**USP7, Ubiquitin carboxyl-terminal hydrolase 7 in Homo sapiens (entries 1 to 243 of 974)**

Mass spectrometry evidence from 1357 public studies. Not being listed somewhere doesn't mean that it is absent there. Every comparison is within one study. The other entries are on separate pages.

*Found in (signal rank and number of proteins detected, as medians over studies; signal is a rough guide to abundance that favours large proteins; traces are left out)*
• OCI-Ly1 cells; #100 of 7900 (1 study)
• JJN-3 cells; #140 of 8400 (1 study)
• NALM-6 cells; #140 of 8100 (1 study)
• iPSC-derived neuronal cells; #140 of 7600 (1 study)
• NCI-H929 cells; #160 of 8500 (1 study)
• THP-1 macrophages (Homo sapiens with Vaccinia virus); #150 of 7200 (1 study)
• SNU-C5 cells (Homo sapiens with Escherichia coli); #170 of 9100 (1 study)
• LM2 cells; #170 of 7400 (1 study)
• SNU-C5 cells; #170 of 8000 (1 study)
• HFFF2 cells (Homo sapiens with Human betaherpesvirus 5); #170 of 6800 (1 study)
• MCF7 and T47D cells; #190 of 7400 (1 study)
• cervical squamous cell carcinoma cells; #180 of 6300 (1 study)
• urothelial cells (Homo sapiens with BK polyomavirus); #210 of 7500 (1 study)
• urothelial cells; #220 of 7500 (1 study)
• renal proximal tubular epithelial cells (Homo sapiens with BK polyomavirus); #230 of 7500 (1 study)
• embryoid bodies; #230 of 7200 (1 study)
• renal proximal tubular epithelial cells; #240 of 7500 (1 study)
• K029A cells; #220 of 6600 (1 study)
• fibroblasts (Homo sapiens with Human betaherpesvirus 5); #230 of 6900 (1 study)
• Merkel cell carcinoma xenograft tumor (Homo sapiens with Mus musculus); #300 of 11000 (1 study)
• Ewing sarcoma xenograft tumors (Homo sapiens with Mus musculus); #220 of 5600 (1 study)
• A549 cells (Homo sapiens with Simian adenovirus Y25 with Severe acute respiratory syndrome coronavirus 2); #240 of 6400 (1 study)
• T2 cells; #210 of 4700 (1 study)
• GSC456 glioblastoma stem cells; #260 of 7000 (1 study)
• CuFi-5 cells; #190 of 3700 (1 study)
• iPSC-derived neural cells; #300 of 8300 (1 study)
• HCCLM3 cells; #250 of 5800 (1 study)
• HepAD38 cells; #220 of 4400 (1 study)
• A549-hACE2 cells (Homo sapiens with Severe acute respiratory syndrome coronavirus 2); #290 of 6700 (1 study)
• A549-hACE2 cells; #300 of 6700 (1 study)
• NCI-H1568 cells; #310 of 7200 (1 study)
• KBM-7 cells; #320 of 7500 (1 study)
• acute myeloid leukemia cells; #250 of 4300 (1 study)
• mammary epithelial and breast cancer cell lines; #250 of 4300 (1 study)
• Hep3B2.1-7 cells; #310 of 6600 (1 study)
• cancer cell lines; #320 of 6900 (2 studies, 270 to 380)
• TT cells; #350 of 8100 (1 study)
• HFFF-TERT fibroblasts (Homo sapiens with Human betaherpesvirus 5); #340 of 7000 (2 studies, 200 to 480)
• MOLT-4 cells; #300 of 5600 (2 studies, 280 to 330)
• LS180 cells; #420 of 11000 (1 study)
• peripheral blood mononuclear cells; #320 of 5900 (5 studies, 200 to 1400)
• urothelial tumoroids; #250 of 3800 (1 study)
• LS1034 cells; #370 of 7900 (1 study)
• stem cell-derived cerebral organoids; #310 of 5600 (1 study)
• NCI-H660 cells; #410 of 9500 (1 study)
• 1BR3-hTERT cells; #370 of 7400 (1 study)
• A549 cells (Homo sapiens with Human adenovirus C serotype 5); #320 of 5600 (1 study)
• lymphoblastoid cells; #260 of 3600 (2 studies, 140 to 380)
• fibroblasts (Homo sapiens with human cytomegalovirus); #360 of 6600 (1 study)
• 1321N1 cells; #470 of 11000 (1 study)
• HFFF-TERT fibroblasts (Homo sapiens with human cytomegalovirus); #340 of 5800 (1 study)
• cultured breast cell line; #380 of 6900 (1 study)
• A673 cells; #360 of 5900 (2 studies, 210 to 500)
• ovarian clear cell carcinoma cells; #370 of 6100 (1 study)
• mesangial cells; #400 of 6800 (1 study)
• MEL202 R625G-DEG cells; #440 of 7900 (1 study)
• naive pluripotent stem cells; #330 of 4300 (1 study)
• GP2d cells; #400 of 6200 (1 study)
• UT-7 cells; #390 of 5900 (1 study)
• CD4+CCR6+ T cells; #360 of 5000 (1 study)
• RC-K8 cells; #460 of 7800 (1 study)
• D283 Med cells; #510 of 9600 (1 study)
• KYSE-270 cells; #480 of 8300 (1 study)
• SNU-423 cells; #430 of 6600 (1 study)
• urothelial tumor cells; #330 of 3700 (1 study)
• HaCaT cells (Homo sapiens with Human alphaherpesvirus 1); #420 of 5800 (1 study)
• naive T cells; #400 of 5400 (1 study)
• embryonic stem cells; #460 of 7100 (6 studies, 280 to 1600)
• TIG-3 cells; #460 of 6700 (1 study)
• 451Lu cells; #370 of 4000 (1 study)
• memory T cells; #430 of 5500 (1 study)
• HFFF2 cells; #480 of 6700 (1 study)
• fibroblasts (Homo sapiens with Murine respirovirus); #500 of 7300 (1 study)
• SU.86.86 cells; #520 of 7900 (1 study)
• SF188 cells; #310 of 2800 (1 study)
• esophagus; #370 of 3800 (4 studies, 29 to 2000)
• B-ALL cells; #260 of 1800 (1 study)
• osteosarcoma cells; #500 of 7100 (1 study)
• thymus; #340 of 3100 (1 study)
• SET-2 cells; #470 of 5900 (1 study)
• HFFF-TERT fibroblasts; #510 of 6900 (2 studies, 460 to 560)
• HFFF-TERT fibroblasts (Homo sapiens with Vaccinia virus); #520 of 6900 (2 studies, 480 to 550)
• RPMI-8226 cells; #440 of 4900 (3 studies, 280 to 550)
• giant cell tumor of bone cells; #530 of 7000 (1 study)
• SD-1 cells; #480 of 5700 (1 study)
• medulloblastoma; #560 of 7700 (2 studies, 430 to 700)
• WaGa cells (Homo sapiens with Merkel cell polyomavirus); #420 of 4200 (1 study)
• iPS cells; #380 of 3400 (5 studies, 210 to 1200)
• SCaBER cells; #480 of 5400 (1 study)
• pleura; #490 of 5500 (1 study)
• low-grade serous ovarian cancer cells; #380 of 3400 (1 study)
• MUTZ-3 cells; #420 of 4200 (1 study)
• cultured cancer cells; #600 of 8300 (1 study)
• JeKo-1 cells; #490 of 5500 (1 study)
• lentoid bodies; #620 of 8700 (1 study)
• PeTa cells; #410 of 3700 (1 study)
• RS4;11 cells; #510 of 5800 (1 study)
• ALL-SIL cells; #390 of 3300 (1 study)
• ME-1 cells; #510 of 5800 (1 study)
• AsPC-1 cells; #430 of 4000 (3 studies, 330 to 870)
• cortical organoids; #480 of 4800 (5 studies, 290 to 760)
• SKM-1 cells; #550 of 6000 (1 study)
• U1 cells (Homo sapiens with Human immunodeficiency virus 1); #570 of 6400 (1 study)
• peripheral blood leukocytes; #450 of 4100 (1 study)
• N/TERT-1 keratinocytes; #590 of 6900 (1 study)
• SUM159PT cells; #540 of 5600 (5 studies, 420 to 1200)
• MKL-1 cells (Homo sapiens with Merkel cell polyomavirus); #450 of 3900 (1 study)
• Burkitt lymphoma tumor; #500 of 4900 (1 study)
• P12-ICHIKAWA cells; #420 of 3300 (1 study)
• T-ALL cells; #510 of 4800 (2 studies, 470 to 540)
• KG-1 cells; #570 of 6000 (1 study)
• peripheral blood AML blasts; #550 of 5500 (1 study)
• A549 cells (Homo sapiens with Influenza A virus); #620 of 7100 (4 studies, 520 to 1200)
• hepatic progenitor cells; #430 of 3400 (1 study)
• 293T cells (Homo sapiens with Severe acute respiratory syndrome coronavirus 2); #660 of 7600 (1 study)
• MDA-MB-231-LM2 cells; #570 of 5600 (1 study)
• BT-474 cells; #580 of 5800 (4 studies, 170 to 1200)
• CD34+ hematopoietic stem/progenitor cells; #640 of 7000 (1 study)
• A549-ACE2 cells (Homo sapiens with Severe acute respiratory syndrome coronavirus 2); #580 of 5700 (3 studies, 510 to 1800)
• A549 cells (Homo sapiens with Influenza B virus); #560 of 5300 (1 study)
• EOL-1 cells; #590 of 5900 (1 study)
• B cells; #510 of 4400 (2 studies, 290 to 740)
• gastric cancer cell lines; #670 of 7500 (1 study)
• bladder cancer cell lines; #540 of 4900 (1 study)
• peripheral blood leukemia cells; #590 of 5600 (3 studies, 520 to 660)
• UPMM3 cells; #440 of 3200 (1 study)
• ML-2 cells; #600 of 5800 (1 study)
• OCI-AML5 cells; #600 of 5900 (1 study)
• BT-549 cells; #600 of 5900 (4 studies, 510 to 2100)
• A549-ACE2 cells; #590 of 5700 (3 studies, 500 to 1800)
• H1792 cells; #430 of 2900 (1 study)
• chronic lymphocytic leukemia cells; #490 of 3800 (3 studies, 360 to 800)
• CHP-212 cells; #350 of 1900 (1 study)
• medulloblastoma tumor; #730 of 8300 (1 study)
• SW480 and SW620 cells; #480 of 3700 (1 study)
• iPSC-derived retinal pigment epithelium; #700 of 7600 (1 study)
• WM239A cells; #680 of 7200 (1 study)
• melanoma; #690 of 7300 (3 studies, 410 to 2100)
• iPSC-derived cardiac cells; #670 of 6800 (1 study)
• AML blasts; #580 of 5000 (1 study)
• KG-1a cells; #630 of 6000 (1 study)
• PLB-985 cells; #630 of 5900 (1 study)
• PEER cells; #480 of 3400 (1 study)
• UMRC-2 cells; #400 of 2400 (1 study)
• Huh7 cells (Homo sapiens with SARS coronavirus); #660 of 6500 (1 study)
• 293T cells; #610 of 5400 (2 studies, 560 to 650)
• induced pluripotent stem cells; #690 of 7000 (20 studies, middle half 400 to 1000)
• NT2-D1 cells; #580 of 4800 (1 study)
• RKO cells; #600 of 5200 (9 studies, middle half 530 to 670)
• PL-21 cells; #630 of 5700 (1 study)
• SK-N-BE(2) cells (Homo sapiens with Human alphaherpesvirus 3); #620 of 5600 (1 study)
• OECM-1 cells; #680 of 6700 (1 study)
• 2102Ep cells; #470 of 3200 (1 study)
• SW1463 cells; #780 of 8600 (1 study)
• KARPAS-45 cells; #490 of 3400 (1 study)
• U2OS cells; #590 of 4800 (20 studies, middle half 450 to 1000)
• HCT116 cells; #620 of 5300 (33 studies, middle half 480 to 960)
• LS174T cells; #590 of 4700 (2 studies, 520 to 650)
• SCC13 cells; #570 of 4400 (1 study)
• pancreatic neuroendocrine neoplasm; #720 of 7000 (1 study)
• kidney tubular epithelial cells; #840 of 9200 (1 study)
• CD8+ CAR-T cells; #700 of 6400 (1 study)
• MCF7-TR cells; #490 of 3100 (1 study)
• HEK293A cells; #580 of 4400 (1 study)
• pluripotent stem cell-derived neurons; #560 of 4100 (1 study)
• iPSC-derived cortical neurons; #650 of 5500 (2 studies, 350 to 950)
• CCRF-CEM cells; #530 of 3600 (1 study)
• GAMG cells; #740 of 7000 (2 studies, 680 to 790)
• DKFZ-BT66 cells; #670 of 5700 (1 study)
• nasal mucosa; #560 of 4000 (1 study)
• MM6 cells; #680 of 5900 (1 study)
• QBI-293 cells; #740 of 7000 (1 study)
• MRC-5 cells (Homo sapiens with Simian adenovirus Y25 with Severe acute respiratory syndrome coronavirus 2); #680 of 5900 (1 study)
• UPMD2 cells; #510 of 3200 (1 study)
• A431/CCKBR cells; #540 of 3500 (1 study)
• KMS-34 cells; #620 of 4700 (1 study)
• Huh7 cells (Homo sapiens with MERS coronavirus); #750 of 6900 (1 study)
• Ewing sarcoma cells; #780 of 7300 (1 study)
• pancreatic duct-like organoids; #660 of 5200 (2 studies, 590 to 720)
• HAP1 cells; #770 of 7100 (11 studies, middle half 510 to 980)
• SIG-M5 cells; #700 of 5800 (1 study)
• OVCAR-8 cells; #710 of 6000 (3 studies, 310 to 1200)
• CD34+ bone marrow cells; #590 of 4100 (1 study)
• HMy2.C1R cells; #820 of 7700 (1 study)
• synovial membrane; #780 of 7000 (1 study)
• U937 cells; #680 of 5400 (6 studies, 360 to 1100)
• prostate cancer cells; #860 of 8400 (2 studies, 670 to 1000)
• PSN1 cells; #890 of 8900 (1 study)
• VCaP cells; #750 of 6300 (2 studies, 480 to 1000)
• neurons; #720 of 5800 (1 study)
• iPSC-derived neural stem cells (Homo sapiens with Zika virus); #370 of 1500 (1 study)
• OPM-2 cells; #860 of 8100 (1 study)
• OCI-AML3 cells; #630 of 4300 (3 studies, 530 to 1000)
• T24 cells; #630 of 4400 (4 studies, 400 to 1600)
• Calu-3 cells; #830 of 7400 (2 studies, 480 to 1200)
• double-positive cells; #730 of 5800 (1 study)
• tumor pericytes; #720 of 5600 (1 study)
• LP-1 cells; #870 of 8100 (1 study)
• COR-L24 cells; #890 of 8500 (1 study)
• HepG2 cells; #740 of 5800 (21 studies, middle half 460 to 1000)
• HEL92.1.7 cells; #740 of 5800 (1 study)
• Calu-3 cells (Homo sapiens with Severe acute respiratory syndrome coronavirus 2); #840 of 7400 (4 studies, 220 to 1300)
• OV81.2 cells; #830 of 7200 (1 study)
• hTERT RPE-1 cells; #830 of 7100 (3 studies, 510 to 2000)
• placenta barrier model; #820 of 7000 (1 study)
• endothelial cells; #650 of 4300 (1 study)
• kidney tubulointerstitium; #810 of 6800 (1 study)
• pancreatic stroma; #720 of 5300 (1 study)
• Mono-Mac-6 cells; #770 of 6000 (1 study)
• MM.1S cells; #760 of 5600 (8 studies, middle half 620 to 870)
• lymphoma cell lines; #960 of 9100 (1 study)
• A549 cells; #800 of 6300 (28 studies, middle half 590 to 1300)
• THP-1 cells (Homo sapiens with Semliki Forest virus); #710 of 4900 (1 study)
• head and neck squamous cell carcinoma tumor; #970 of 9200 (1 study)
• UPMM2 cells; #560 of 3000 (1 study)
• RT-112 cells; #520 of 2600 (2 studies, 510 to 530)
• Jurkat cells; #770 of 5600 (19 studies, middle half 530 to 1000)
• blood; #600 of 3400 (1 study)
• THP-1 macrophages; #720 of 4800 (8 studies, middle half 540 to 1100)
• sweat; #310 of 920 (2 studies)
• tumor; #820 of 6200 (1 study)
• differentiated neural progenitor cells; #810 of 5900 (1 study)
• Panc 10.05 cells; #780 of 5500 (1 study)
• BxPC-3 cells; #610 of 3300 (3 studies, 610 to 1200)
• enteroids; #840 of 6300 (1 study)
• HEL cells; #780 of 5500 (1 study)
• testis; #660 of 3900 (2 studies, 260 to 1100)
• NB4 cells; #740 of 4900 (2 studies, 670 to 810)
• HBLAK cells; #520 of 2400 (1 study)
• skin-derived mast cells; #680 of 4100 (1 study)
• Hs 578T cells; #810 of 5600 (2 studies, 420 to 1200)
• K562 cells; #830 of 5900 (23 studies, middle half 500 to 1300)
• BJ-5ta cells; #860 of 6400 (1 study)
• pluripotent stem cells; #810 of 5600 (1 study)
• OE33 cells; #730 of 4600 (2 studies, 550 to 900)
• imBMEP-A cells; #640 of 3500 (1 study)
• A375 cells; #820 of 5800 (15 studies, middle half 580 to 1100)
• retinal pigment epithelium; #910 of 7100 (1 study)
• bone marrow stromal stem cells; #660 of 3700 (1 study)
• DKFZ-BT40 cells; #820 of 5600 (1 study)
• ACH-3P cells; #560 of 2600 (1 study)
• T47D cells; #710 of 4300 (8 studies, middle half 400 to 1500)
• SW620 cells; #780 of 5000 (6 studies, 340 to 1100)